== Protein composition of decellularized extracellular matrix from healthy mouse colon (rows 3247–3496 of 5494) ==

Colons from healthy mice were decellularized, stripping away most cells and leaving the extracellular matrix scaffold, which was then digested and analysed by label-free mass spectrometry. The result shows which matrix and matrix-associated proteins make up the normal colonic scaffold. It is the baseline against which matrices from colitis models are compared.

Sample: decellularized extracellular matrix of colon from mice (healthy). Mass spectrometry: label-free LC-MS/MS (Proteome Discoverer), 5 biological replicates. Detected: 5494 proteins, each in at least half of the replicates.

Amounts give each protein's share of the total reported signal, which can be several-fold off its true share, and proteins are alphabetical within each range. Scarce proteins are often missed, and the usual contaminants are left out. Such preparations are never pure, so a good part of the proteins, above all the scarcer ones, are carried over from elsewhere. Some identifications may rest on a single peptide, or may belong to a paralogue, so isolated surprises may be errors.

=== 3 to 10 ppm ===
* Aaas, Aladin [P58742]
* Abhd16a, Phosphatidylserine lipase ABHD16A [Q9Z1Q2]
* Adrm1, Proteasomal ubiquitin receptor ADRM1 [Q9JKV1]
* Agtpbp1, Cytosolic carboxypeptidase 1 [Q641K1]
* Aldh3b1, Aldehyde dehydrogenase family 3 member B1 [Q80VQ0]
* Alkbh5, RNA demethylase ALKBH5 [Q3TSG4]
* Alyref, THO complex subunit 4 [O08583]
* Amfr, E3 ubiquitin-protein ligase AMFR [Q9R049]
* Ankrd10, Ankyrin repeat domain-containing protein 10 [Q99LW0]
* Ankrd13a, Ankyrin repeat domain-containing protein 13A [Q80UP5]
* Ankrd27, Ankyrin repeat domain-containing protein 27 [Q3UMR0]
* Ankrd52, Serine/threonine-protein phosphatase 6 regulatory ankyrin repeat subunit C [Q8BTI7]
* Arhgap21, Rho GTPase-activating protein 21 [Q6DFV3]
* Arhgap24, Rho GTPase-activating protein 24 [Q8C4V1]
* Arhgap25, Rho GTPase-activating protein 25 [Q8BYW1]
* Arhgap8, Rho GTPase-activating protein 8 [Q9CXP4]
* Arhgdia, Rho GDP-dissociation inhibitor 1 [Q99PT1]
* Arhgef18, Rho guanine nucleotide exchange factor 18 [Q6P9R4]
* Arid1a, AT-rich interactive domain-containing protein 1A [A2BH40]
* Arnt, Aryl hydrocarbon receptor nuclear translocator [P53762]
* Atad2, ATPase family AAA domain-containing protein 2 [Q8CDM1]
* Atg7, Ubiquitin-like modifier-activating enzyme ATG7 [Q9D906]
* Atp5pd, ATP synthase peripheral stalk subunit d, mitochondrial [Q9DCX2]
* Atp9a, Probable phospholipid-transporting ATPase IIA [O70228]
* Atxn2, Ataxin-2 [O70305]
* Baz2a, Bromodomain adjacent to zinc finger domain protein 2A [Q91YE5]
* C4bpa, C4b-binding protein [P08607]
* Camsap3, Calmodulin-regulated spectrin-associated protein 3 [Q80VC9]
* Casp6, Caspase-6 [O08738]
* Casp7, Caspase-7 [P97864]
* Ccs, Copper chaperone for superoxide dismutase [Q9WU84]
* Ccser2, Serine-rich coiled-coil domain-containing protein 2 [Q3UHI0]
* Cdc34, Ubiquitin-conjugating enzyme E2 R1 [Q8CFI2]
* Cdc37, Hsp90 co-chaperone Cdc37 [Q61081]
* Cdk9, Cyclin-dependent kinase 9 [Q99J95]
* Cdkal1, Threonylcarbamoyladenosine tRNA methylthiotransferase [Q91WE6]
* Cep112, Centrosomal protein of 112 kDa [Q5PR68]
* Cep350, Centrosome-associated protein 350 [E9Q309]
* Cers2, Ceramide synthase 2 [Q924Z4]
* Cfb, Complement factor B [P04186]
* Chd2, Chromodomain-helicase-DNA-binding protein 2 [E9PZM4]
* Cnot2, CCR4-NOT transcription complex subunit 2 [Q8C5L3]
* Cog8, Conserved oligomeric Golgi complex subunit 8 [Q9JJA2]
* Creld2, Protein disulfide isomerase Creld2 [Q9CYA0]
* Cryzl1, Quinone oxidoreductase-like protein 1 [Q921W4]
* Cwc22, Pre-mRNA-splicing factor CWC22 homolog [Q8C5N3]
* Cyc1, Cytochrome c1, heme protein, mitochondrial [Q9D0M3]
* Ddi2, Protein DDI1 homolog 2 [A2ADY9]
* Ddx10, Probable ATP-dependent RNA helicase DDX10 [Q80Y44]
* Ddx49, Probable ATP-dependent RNA helicase DDX49 [Q4FZF3]
* Dennd3, DENN domain-containing protein 3 [A2RT67]
* Dido1, Death-inducer obliterator 1 [Q8C9B9]
* Dmap1, DNA methyltransferase 1-associated protein 1 [Q9JI44]
* Eed, Polycomb protein EED [Q921E6]
* Eif2b5, Translation initiation factor eIF2B subunit epsilon [Q8CHW4]
* Eif3m, Eukaryotic translation initiation factor 3 subunit M [Q99JX4]
* Eno2, Gamma-enolase [P17183]
* Epb41, Protein 4.1 [P48193]
* Eps15, Epidermal growth factor receptor substrate 15 [P42567]
* Eral1, GTPase Era, mitochondrial [Q9CZU4]
* Ext2, Exostosin-2 [P70428]
* Fam118a, Protein FAM118A [Q91YN1]
* Fbxw8, F-box/WD repeat-containing protein 8 [Q8BIA4]
* Fcgr4, Low affinity immunoglobulin gamma Fc region receptor III-A [A0A0B4J1G0]
* Fhod1, FH1/FH2 domain-containing protein 1 [Q6P9Q4]
* Fip1l1, Pre-mRNA 3'-end-processing factor FIP1 [Q9D824]
* Fis1, Mitochondrial fission 1 protein [Q9CQ92]
* Fkbp15, FK506-binding protein 15 [Q6P9Q6]
* Flt4, Vascular endothelial growth factor receptor 3 [P35917]
* Foxo1, Forkhead box protein O1 [Q9R1E0]
* Fubp1, Far upstream element-binding protein 1 [Q91WJ8]
* Gapvd1, GTPase-activating protein and VPS9 domain-containing protein 1 [Q6PAR5]
* Gbp7, Guanylate-binding protein 7 [Q91Z40]
* Gcc1, GRIP and coiled-coil domain-containing protein 1 [Q9D4H2]
* Ghdc, GH3 domain-containing protein [Q99J23]
* Gls, Glutaminase kidney isoform, mitochondrial [D3Z7P3]
* Gmppa, Mannose-1-phosphate guanylyltransferase regulatory subunit alpha [Q922H4]
* Gnpnat1, Glucosamine 6-phosphate N-acetyltransferase [Q9JK38]
* Golm1, Golgi membrane protein 1 [Q91XA2]
* Gopc, Golgi-associated PDZ and coiled-coil motif-containing protein [Q8BH60]
* Gpatch8, G patch domain-containing protein 8 [A2A6A1]
* Gps2, G protein pathway suppressor 2 [Q921N8]
* Grap2, GRB2-related adaptor protein 2 [O89100]
* H2-Q8, H-2 class I histocompatibility antigen, Q8 alpha chain [P14430]
* Hdac6, Protein deacetylase HDAC6 [Q9Z2V5]
* Hdgf, Hepatoma-derived growth factor [P51859]
* Hectd3, E3 ubiquitin-protein ligase HECTD3 [Q3U487]
* Hk1, Hexokinase-1 [P17710]
* Hook1, Protein Hook homolog 1 [Q8BIL5]
* Igfbp4, Insulin-like growth factor-binding protein 4 [P47879]
* Ighv1-72, Ig heavy chain V region 1-72 [P06328]
* Il33, Interleukin-33 [Q8BVZ5]
* Inhbe, Inhibin beta E chain [O08717]
* Irf9, Interferon regulatory factor 9 [Q61179]
* Itga8, Integrin alpha-8 [A2ARA8]
* Itprip, Inositol 1,4,5-trisphosphate receptor-interacting protein [Q3TNL8]
* Jam3, Junctional adhesion molecule C [Q9D8B7]
* Kansl2, KAT8 regulatory NSL complex subunit 2 [Q8BQR4]
* Kdm3b, Lysine-specific demethylase 3B [Q6ZPY7]
* Klf4, Krueppel-like factor 4 [Q60793]
* Klhl25, Kelch-like protein 25 [Q8R2P1]
* Kmt2a, Histone-lysine N-methyltransferase 2A [P55200]
* Lamc3, Laminin subunit gamma-3 [Q9R0B6]
* Lats1, Serine/threonine-protein kinase LATS1 [Q8BYR2]
* Ldlrap1, Low density lipoprotein receptor adapter protein 1 [Q8C142]
* Maea, E3 ubiquitin-protein transferase MAEA [Q4VC33]
* Map4k4, Mitogen-activated protein kinase kinase kinase kinase 4 [P97820]
* Map4k5, Mitogen-activated protein kinase kinase kinase kinase 5 [Q8BPM2]
* Mapkapk3, MAP kinase-activated protein kinase 3 [Q3UMW7]
* Mertk, Tyrosine-protein kinase Mer [Q60805]
* Mib1, E3 ubiquitin-protein ligase MIB1 [Q80SY4]
* Miga2, Mitoguardin 2 [Q8BK03]
* Mios, GATOR2 complex protein MIOS [Q8VE19]
* Mre11, Double-strand break repair protein MRE11 [Q61216]
* Mrpl14, Large ribosomal subunit protein uL14m [Q9D1I6]
* Mrpl46, Large ribosomal subunit protein mL46 [Q9EQI8]
* Mrps18a, Large ribosomal subunit protein mL66 [Q99N85]
* Mtch1, Mitochondrial carrier homolog 1 [Q791T5]
* Mtmr2, Phosphatidylinositol-3,5-bisphosphate 3-phosphatase MTMR2 [Q9Z2D1]
* Ncapd2, Condensin complex subunit 1 [Q8K2Z4]
* Ncaph, Condensin complex subunit 2 [Q8C156]
* Nfic, Nuclear factor 1 C-type [P70255]
* Nktr, NK-tumor recognition protein [P30415]
* Nlrx1, NLR family member X1 [Q3TL44]
* Nmu, Neuromedin-U [Q9QXK8]
* Nol10, Nucleolar protein 10 [Q5RJG1]
* Nos2, Nitric oxide synthase, inducible [P29477]
* Nsd1, Histone-lysine N-methyltransferase, H3 lysine-36 specific [O88491]
* Nsfl1c, NSFL1 cofactor p47 [Q9CZ44]
* Ostc, Oligosaccharyltransferase complex subunit OSTC [Q78XF5]
* Oxnad1, Oxidoreductase NAD-binding domain-containing protein 1 [Q8VE38]
* P01637, Ig kappa chain V-V region T1
* P4hb, Protein disulfide-isomerase [P09103]
* Pacsin2, Protein kinase C and casein kinase substrate in neurons protein 2 [Q9WVE8]
* Paf1, RNA polymerase II-associated factor 1 homolog [Q8K2T8]
* Pan2, PAN2-PAN3 deadenylation complex catalytic subunit Pan2 [Q8BGF7]
* Parg, Poly(ADP-ribose) glycohydrolase [O88622]
* Pdpr, Pyruvate dehydrogenase phosphatase regulatory subunit, mitochondrial [Q7TSQ8]
* Pfdn1, Prefoldin subunit 1 [Q9CWM4]
* Phc2, Polyhomeotic-like protein 2 [Q9QWH1]
* Pi4k2a, Phosphatidylinositol 4-kinase type 2-alpha [Q2TBE6]
* Plekha7, Pleckstrin homology domain-containing family A member 7 [Q3UIL6]
* Plpbp, Pyridoxal phosphate homeostasis protein [Q9Z2Y8]
* Popdc3, Popeye domain-containing protein 3 [Q9ES81]
* Ppfia2, Liprin-alpha-2 [Q8BSS9]
* Ppp1r12b, Protein phosphatase 1 regulatory subunit 12B [Q8BG95]
* Ppp1r37, Protein phosphatase 1 regulatory subunit 37 [Q8BKR5]
* Praf2, PRA1 family protein 2 [Q9JIG8]
* Prex2, Phosphatidylinositol 3,4,5-trisphosphate-dependent Rac exchanger 2 protein [Q3LAC4]
* Prpf38b, Pre-mRNA-splicing factor 38B [Q80SY5]
* Prps1, Ribose-phosphate pyrophosphokinase 1 [Q9D7G0]
* Psma2, Proteasome subunit alpha type-2 [P49722]
* Psmd7, 26S proteasome non-ATPase regulatory subunit 7 [P26516]
* Psmd9, 26S proteasome non-ATPase regulatory subunit 9 [Q9CR00]
* Ptgr3, Prostaglandin reductase-3 [Q8BGC4]
* Ptprc, Receptor-type tyrosine-protein phosphatase C [P06800]
* Pwwp3a, PWWP domain-containing DNA repair factor 3A [Q6DID5]
* Pzp, Pregnancy zone protein [Q61838]
* Rab6b, Ras-related protein Rab-6B [P61294]
* Rasl12, Ras-like protein family member 12 [Q08AT1]
* Rbsn, Rabenosyn-5 [Q80Y56]
* Rcor1, REST corepressor 1 [Q8CFE3]
* Rell1, RELT-like protein 1 [Q8K2J7]
* Rfc4, Replication factor C subunit 4 [Q99J62]
* Rgs19, Regulator of G-protein signaling 19 [Q9CX84]
* Rhoq, Rho-related GTP-binding protein RhoQ [Q8R527]
* Ripk2, Receptor-interacting serine/threonine-protein kinase 2 [P58801]
* Rmdn3, Regulator of microtubule dynamics protein 3 [Q3UJU9]
* Rnf2, E3 ubiquitin-protein ligase RING2 [Q9CQJ4]
* Rnps1, RNA-binding protein with serine-rich domain 1 [Q99M28]
* Rpa2, Replication protein A 32 kDa subunit [Q62193]
* Rprd1b, Regulation of nuclear pre-mRNA domain-containing protein 1B [Q9CSU0]
* Rps6kc1, Ribosomal protein S6 kinase delta-1 [Q8BLK9]
* Rsl24d1, Probable ribosome biogenesis protein RLP24 [Q99L28]
* Runx1, Runt-related transcription factor 1 [Q03347]
* Safb2, Scaffold attachment factor B2 [Q80YR5]
* Serpina1a, Alpha-1-antitrypsin 1-1 [P07758]
* Setdb1, Histone-lysine N-methyltransferase SETDB1 [O88974]
* Sfn, 14-3-3 protein sigma [O70456]
* Sh2b1, SH2B adapter protein 1 [Q91ZM2]
* Shprh, E3 ubiquitin-protein ligase SHPRH [Q7TPQ3]
* Slc36a4, Neutral amino acid uniporter 4 [Q8CH36]
* Slx4, Structure-specific endonuclease subunit SLX4 [Q6P1D7]
* Smad3, Mothers against decapentaplegic homolog 3 [Q8BUN5]
* Smarce1, SWI/SNF-related matrix-associated actin-dependent regulator of chromatin subfamily E member 1 [O54941]
* Smyd2, N-lysine methyltransferase SMYD2 [Q8R5A0]
* Snrpg, Small nuclear ribonucleoprotein G [P62309]
* Sp110, Sp110 nuclear body protein [Q8BVK9]
* Ssbp1, Single-stranded DNA-binding protein, mitochondrial [Q9CYR0]
* Ssc5d, Soluble scavenger receptor cysteine-rich domain-containing protein SSC5D [Q8BV57]
* Ssh2, Protein phosphatase Slingshot homolog 2 [Q5SW75]
* Ssu72, RNA polymerase II subunit A C-terminal domain phosphatase SSU72 [Q9CY97]
* Sumo3, Small ubiquitin-related modifier 3 [Q9Z172]
* Syngr3, Synaptogyrin-3 [Q8R191]
* Taf6, Transcription initiation factor TFIID subunit 6 [Q62311]
* Tanc1, Protein TANC1 [Q0VGY8]
* Tanc2, Protein TANC2 [A2A690]
* Tbc1d23, TBC1 domain family member 23 [Q8K0F1]
* Tbc1d4, TBC1 domain family member 4 [Q8BYJ6]
* Tbl2, Transducin beta-like protein 2 [Q9R099]
* Tbr1, T-box brain protein 1 [Q64336]
* Tcf12, Transcription factor 12 [Q61286]
* Tcf7, Transcription factor 7 [Q00417]
* Tenm3, Teneurin-3 [Q9WTS6]
* Tent2, Poly(A) RNA polymerase GLD2 [Q91YI6]
* Tep1, Telomerase protein component 1 [P97499]
* Tex44, Testis-expressed protein 44 [Q9DA60]
* Tmem11, Transmembrane protein 11, mitochondrial [Q8BK08]
* Tmem120a, Transmembrane protein 120A [Q8C1E7]
* Tnip2, TNFAIP3-interacting protein 2 [Q99JG7]
* Trip13, Pachytene checkpoint protein 2 homolog [Q3UA06]
* Trip4, Activating signal cointegrator 1 [Q9QXN3]
* Trmt10c, tRNA methyltransferase 10 homolog C [Q3UFY8]
* Tsfm, Elongation factor Ts, mitochondrial [Q9CZR8]
* Tubgcp6, Gamma-tubulin complex component 6 [G5E8P0]
* Ubap2, Ubiquitin-associated protein 2 [Q91VX2]
* Ubash3b, Ubiquitin-associated and SH3 domain-containing protein B [Q8BGG7]
* Ube2s, Ubiquitin-conjugating enzyme E2 S [Q921J4]
* Ugt1a7, UDP-glucuronosyltransferase 1A7 [Q6ZQM8]
* Ulk1, Serine/threonine-protein kinase ULK1 [O70405]
* Unk, RING finger protein unkempt homolog [Q8BL48]
* Urah, 5-hydroxyisourate hydrolase [Q9CRB3]
* Utp6, U3 small nucleolar RNA-associated protein 6 homolog [Q8VCY6]
* Vac14, Protein VAC14 homolog [Q80WQ2]
* Vapa, Vesicle-associated membrane protein-associated protein A [Q9WV55]
* Vkorc1l1, Vitamin K epoxide reductase complex subunit 1-like protein 1 [Q6TEK5]
* Vps33b, Vacuolar protein sorting-associated protein 33B [P59016]
* Wdr59, GATOR2 complex protein WDR59 [Q8C0M0]
* Wdr81, WD repeat-containing protein 81 [Q5ND34]
* Wwc2, Protein WWC2 [Q6NXJ0]
* Xpnpep1, Xaa-Pro aminopeptidase 1 [Q6P1B1]
* Ywhah, 14-3-3 protein eta [P68510]
* Zcchc8, Zinc finger CCHC domain-containing protein 8 [Q9CYA6]
* Zfp36, mRNA decay activator protein ZFP36 [P22893]
* Zfp92, Zinc finger protein 92 [Q62396]
* Znf346, Zinc finger protein 346 [Q9R0B7]
* Znf385a, Zinc finger protein 385A [Q8VD12]
* Znf592, Zinc finger protein 592 [Q8BHZ4]
* Znf746, Zinc finger protein 746 [Q3U133]

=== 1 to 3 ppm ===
* Anapc2, Anaphase-promoting complex subunit 2 [Q8BZQ7]
* Evl, Ena/VASP-like protein [P70429]
* Exosc10, Exosome complex component 10 [P56960]
* Fam76a, Protein FAM76A [Q922G2]
* Haus5, HAUS augmin-like complex subunit 5 [Q9D786]
* Kng1, Kininogen-1 [O08677]
* Ndufa2, NADH dehydrogenase [ubiquinone] 1 alpha subcomplex subunit 2 [Q9CQ75]
* rp9, Retinitis pigmentosa 9 protein homolog [P97762]
* Rtkn, Rhotekin [Q8C6B2]
* Ubl4a, Ubiquitin-like protein 4A [P21126]
* Upf2, Regulator of nonsense transcripts 2 [A2AT37]